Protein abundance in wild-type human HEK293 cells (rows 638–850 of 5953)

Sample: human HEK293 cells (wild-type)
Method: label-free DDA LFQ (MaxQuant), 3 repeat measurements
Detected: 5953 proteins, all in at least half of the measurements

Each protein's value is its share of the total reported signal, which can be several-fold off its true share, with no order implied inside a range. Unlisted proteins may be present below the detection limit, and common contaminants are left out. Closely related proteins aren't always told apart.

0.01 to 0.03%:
ACAT2 (Acetyl-CoA acetyltransferase, cytosolic)
ACP1 (Low molecular weight phosphotyrosine protein phosphatase)
ACTBL2 (Beta-actin-like protein 2)
ACTR1A (Alpha-centractin)
AGK (Acylglycerol kinase, mitochondrial)
AK4 (Adenylate kinase 4, mitochondrial)
ANXA6 (Annexin A6)
BCCIP (BRCA2 and CDKN1A-interacting protein)
BTF3L4 (Transcription factor BTF3 homolog 4)
CAPRIN1 (Caprin-1)
CARHSP1 (Calcium-regulated heat-stable protein 1)
CBX5 (Chromobox protein homolog 5)
CD63 (CD63 antigen)
CDK1 (Cyclin-dependent kinase 1)
CDKN2A (Cyclin-dependent kinase inhibitor 2A)
CERS2 (Ceramide synthase 2)
CHORDC1 (Cysteine and histidine-rich domain-containing protein 1)
CHTOP (Chromatin target of PRMT1 protein)
CIRBP (Cold-inducible RNA-binding protein)
CLTA (Clathrin light chain A)
COA6 (Cytochrome c oxidase assembly factor 6 homolog)
CORO1C (Coronin-1C)
CPNE3 (Copine-3)
CPSF6 (Cleavage and polyadenylation specificity factor subunit 6)
CSNK2A1 (Casein kinase II subunit alpha)
CTNNA1 (Catenin alpha-1)
CYB5A (Cytochrome b5)
DAD1 (Dolichyl-diphosphooligosaccharide--protein glycosyltransferase subunit DAD1)
DAP3 (Small ribosomal subunit protein mS29)
DCTPP1 (dCTP pyrophosphatase 1)
DDB1 (DNA damage-binding protein 1)
DDX6 (Probable ATP-dependent RNA helicase DDX6)
DIABLO (Diablo IAP-binding mitochondrial protein)
DLAT (Dihydrolipoyllysine-residue acetyltransferase component of pyruvate dehydrogenase complex, mitochondrial)
DLST (Dihydrolipoyllysine-residue succinyltransferase component of 2-oxoglutarate dehydrogenase complex, mitochondrial)
DNAJA1 (DnaJ homolog subfamily A member 1)
DNAJC8 (DnaJ homolog subfamily C member 8)
DNPH1 (5-hydroxymethyl-dUMP N-hydrolase)
DPY30 (Protein dpy-30 homolog)
DYNC1H1 (Cytoplasmic dynein 1 heavy chain 1)
ECI1 (Enoyl-CoA delta isomerase 1, mitochondrial)
ECI2 (Enoyl-CoA delta isomerase 2)
EEF1E1 (Eukaryotic translation elongation factor 1 epsilon-1)
EIF1 (Eukaryotic translation initiation factor 1)
EIF3C/EIF3CL (Eukaryotic translation initiation factor 3 subunit C)
EIF3F (Eukaryotic translation initiation factor 3 subunit F)
EIF3M (Eukaryotic translation initiation factor 3 subunit M)
EIF4G1 (Eukaryotic translation initiation factor 4 gamma 1)
EIF6 (Eukaryotic translation initiation factor 6)
ELOB (Elongin-B)
EMD (Emerin)
EPB41L2 (Band 4.1-like protein 2)
FABP5 (Fatty acid-binding protein 5)
FEN1 (Flap endonuclease 1)
FHL1 (Four and a half LIM domains protein 1)
FUBP1 (Far upstream element-binding protein 1)
FUBP3 (Far upstream element-binding protein 3)
GART (Trifunctional purine biosynthetic protein adenosine-3)
GCSH (Glycine cleavage system H protein, mitochondrial)
GLOD4 (Glyoxalase domain-containing protein 4)
GNB1 (Guanine nucleotide-binding protein G(I)/G(S)/G(T) subunit beta-1)
GNG12 (Guanine nucleotide-binding protein G(I)/G(S)/G(O) subunit gamma-12)
GRPEL1 (GrpE protein homolog 1, mitochondrial)
GRSF1 (G-rich sequence factor 1)
GSPT1 (Eukaryotic peptide chain release factor GTP-binding subunit ERF3A)
GTF2I (General transcription factor II-I)
GTPBP4 (GTP-binding protein 4)
HADH (Hydroxyacyl-coenzyme A dehydrogenase, mitochondrial)
HDHD5 (Haloacid dehalogenase-like hydrolase domain-containing 5)
HEXB (Beta-hexosaminidase subunit beta)
HLA-A (HLA class I histocompatibility antigen, A alpha chain)
HMOX2 (Heme oxygenase 2)
HNRNPUL1 (Heterogeneous nuclear ribonucleoprotein U-like protein 1)
HNRNPUL2 (Heterogeneous nuclear ribonucleoprotein U-like protein 2)
HSD17B4 (Peroxisomal multifunctional enzyme type 2)
IDH2 (Isocitrate dehydrogenase [NADP], mitochondrial)
IDH3B (Isocitrate dehydrogenase [NAD] subunit beta, mitochondrial)
IMPDH2 (Inosine-5'-monophosphate dehydrogenase 2)
INTS7 (Integrator complex subunit 7)
IPO5 (Importin-5)
IQGAP1 (Ras GTPase-activating-like protein IQGAP1)
IRS4 (Insulin receptor substrate 4)
ITGB1 (Integrin beta-1)
JPT1 (Jupiter microtubule associated homolog 1)
KARS1 (Lysine--tRNA ligase)
KTN1 (Kinectin)
LAMC1 (Laminin subunit gamma-1)
LCP1 (Plastin-2)
LETM1 (Mitochondrial proton/calcium exchanger protein)
LIN7C (Protein lin-7 homolog C)
LSM3 (U6 snRNA-associated Sm-like protein LSm3)
LSM8 (U6 snRNA-associated Sm-like protein LSm8)
LTA4H (Leukotriene A-4 hydrolase)
MAGOH (Protein mago nashi homolog)
MARCKSL1 (MARCKS-related protein)
MARS1 (Methionine--tRNA ligase, cytoplasmic)
MCM3 (DNA replication licensing factor MCM3)
MCM4 (DNA replication licensing factor MCM4)
MCM5 (DNA replication licensing factor MCM5)
MCM7 (DNA replication licensing factor MCM7)
MRPL46 (Large ribosomal subunit protein mL46)
MRTO4 (mRNA turnover protein 4 homolog)
MT-ATP8 (ATP synthase F(0) complex subunit 8)
MTHFD1L (Monofunctional C1-tetrahydrofolate synthase, mitochondrial)
MTHFD2 (Bifunctional methylenetetrahydrofolate dehydrogenase/cyclohydrolase, mitochondrial)
MTPN (Myotrophin)
MTREX (Exosome RNA helicase MTR4)
MYO5A (Unconventional myosin-Va)
NAMPT (Nicotinamide phosphoribosyltransferase)
NARS1 (Asparagine--tRNA ligase, cytoplasmic)
NDUFA5 (NADH dehydrogenase [ubiquinone] 1 alpha subcomplex subunit 5)
NDUFB10 (NADH dehydrogenase [ubiquinone] 1 beta subcomplex subunit 10)
NDUFB9 (NADH dehydrogenase [ubiquinone] 1 beta subcomplex subunit 9)
NDUFS1 (NADH-ubiquinone oxidoreductase 75 kDa subunit, mitochondrial)
NDUFS3 (NADH dehydrogenase [ubiquinone] iron-sulfur protein 3, mitochondrial)
NDUFS4 (NADH dehydrogenase [ubiquinone] iron-sulfur protein 4, mitochondrial)
NIFK (MKI67 FHA domain-interacting nucleolar phosphoprotein)
NOP2 (28S rRNA (cytosine(4447)-C(5))-methyltransferase)
NSDHL (Sterol-4-alpha-carboxylate 3-dehydrogenase, decarboxylating)
NUCKS1 (Nuclear ubiquitous casein and cyclin-dependent kinase substrate 1)
NUDT19 (Acyl-coenzyme A diphosphatase NUDT19)
NUDT5 (ADP-sugar pyrophosphatase)
OLA1 (Obg-like ATPase 1)
OTUB1 (Ubiquitin thioesterase OTUB1)
PABPC4 (Polyadenylate-binding protein 4)
PABPN1 (Polyadenylate-binding protein 2)
PARN (Poly(A)-specific ribonuclease PARN)
PDHA1 (Pyruvate dehydrogenase E1 component subunit alpha, somatic form, mitochondrial)
PFAS (Phosphoribosylformylglycinamidine synthase)
PFDN2 (Prefoldin subunit 2)
PFDN6 (Prefoldin subunit 6)
PIN4 (Peptidyl-prolyl cis-trans isomerase NIMA-interacting 4)
PMPCB (Mitochondrial-processing peptidase subunit beta)
PPIF (Peptidyl-prolyl cis-trans isomerase F, mitochondrial)
PPIL1 (Peptidyl-prolyl cis-trans isomerase-like 1)
PPIL2 (RING-type E3 ubiquitin-protein ligase PPIL2)
PPP1CA (Serine/threonine-protein phosphatase PP1-alpha catalytic subunit)
PRPS1 (Ribose-phosphate pyrophosphokinase 1)
PSAT1 (Phosphoserine aminotransferase)
PSMA3 (Proteasome subunit alpha type-3)
PSMB2 (Proteasome subunit beta type-2)
PSMB6 (Proteasome subunit beta type-6)
PSMD6 (26S proteasome non-ATPase regulatory subunit 6)
PTER (N-acetyltaurine hydrolase)
PUF60 (Poly(U)-binding-splicing factor PUF60)
RAB6A (Ras-related protein Rab-6A)
RAC1 (Ras-related C3 botulinum toxin substrate 1)
RAI14 (Ankycorbin)
RANGAP1 (Ran GTPase-activating protein 1)
RBM25 (RNA-binding protein 25)
RBM39 (RNA-binding protein 39)
RBM42 (RNA-binding protein 42)
REEP5 (Receptor expression-enhancing protein 5)
RPA3 (Replication protein A 14 kDa subunit)
RPL35A (Large ribosomal subunit protein eL33)
RPL38 (Large ribosomal subunit protein eL38)
RPS24 (Small ribosomal subunit protein eS24)
SARS2 (Serine--tRNA ligase, mitochondrial)
SDAD1 (Protein SDA1 homolog)
SEC13 (Protein SEC13 homolog)
SEC61B (Protein transport protein Sec61 subunit beta)
SF1 (Splicing factor 1)
SF3A2 (Splicing factor 3A subunit 2)
SF3A3 (Splicing factor 3A subunit 3)
SF3B3 (Splicing factor 3B subunit 3)
SF3B6 (Splicing factor 3B subunit 6)
SFXN3 (Sideroflexin-3)
SIRT1 (NAD-dependent protein deacetylase sirtuin-1)
SLC25A1 (Tricarboxylate transport protein, mitochondrial)
SLC38A2 (Sodium-coupled neutral amino acid symporter 2)
SMC1A (Structural maintenance of chromosomes protein 1A)
SMU1 (WD40 repeat-containing protein SMU1)
SND1 (Staphylococcal nuclease domain-containing protein 1)
SNRNP40 (U5 small nuclear ribonucleoprotein 40 kDa protein)
SPAG9 (C-Jun-amino-terminal kinase-interacting protein 4)
SPTBN1 (Spectrin beta chain, non-erythrocytic 1)
SRRM2 (Serine/arginine repetitive matrix protein 2)
SSR1 (Translocon-associated protein subunit alpha)
STRBP (Spermatid perinuclear RNA-binding protein)
SUCLG1 (Succinate--CoA ligase [ADP/GDP-forming] subunit alpha, mitochondrial)
SUPT16H (FACT complex subunit SPT16)
TALDO1 (Transaldolase)
TARS1 (Threonine--tRNA ligase 1, cytoplasmic)
TBRG4 (FAST kinase domain-containing protein 4)
TCOF1 (Treacle protein)
TECR (Very-long-chain enoyl-CoA reductase)
TIMM8A (Mitochondrial import inner membrane translocase subunit Tim8 A)
TMEM109 (Voltage-gated monoatomic cation channel TMEM109)
TMEM256 (Transmembrane protein 256)
TMEM33 (Transmembrane protein 33)
TMEM43 (Transmembrane protein 43)
TNIP1 (TNFAIP3-interacting protein 1)
TP53 (Cellular tumor antigen p53)
TPM4 (Tropomyosin alpha-4 chain)
TSFM (Elongation factor Ts, mitochondrial)
TSN (Translin)
TSPAN3 (Tetraspanin-3)
TUBA1A/TUBA3D/TUBA3C (Tubulin alpha-1A chain)
TUBA1C (Tubulin alpha-1C chain)
TUBB6 (Tubulin beta-6 chain)
TXNDC17 (Thioredoxin domain-containing protein 17)
UBE2D3 (Ubiquitin-conjugating enzyme E2 D3)
UBE2M (NEDD8-conjugating enzyme Ubc12)
USP39 (Ubiquitin carboxyl-terminal hydrolase 39)
VAPB (Vesicle-associated membrane protein-associated protein B/C)
VARS1 (Valine--tRNA ligase)
VPS13D (Intermembrane lipid transfer protein VPS13D)
VPS72 (Vacuolar protein sorting-associated protein 72 homolog)
WARS1 (Tryptophan--tRNA ligase, cytoplasmic)
WARS2 (Tryptophan--tRNA ligase, mitochondrial)
YARS1 (Tyrosine--tRNA ligase, cytoplasmic)
ZNF207 (BUB3-interacting and GLEBS motif-containing protein ZNF207)
ZNF326 (DBIRD complex subunit ZNF326)